## Danio rerio mipepa, Mitochondrial intermediate peptidase

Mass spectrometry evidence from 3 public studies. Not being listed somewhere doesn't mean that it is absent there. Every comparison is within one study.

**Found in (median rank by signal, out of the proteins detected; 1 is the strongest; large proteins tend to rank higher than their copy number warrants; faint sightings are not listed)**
- liver	rank 2700 of 5200 (1 study)
- sperm	rank 3100 of 4700 (1 study)

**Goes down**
- day 18 (early stationary phase) vs day 7 (mid-exponential phase), in zebrafish PAC2 embryonic cell line cultured cells: 1.6× (n=3)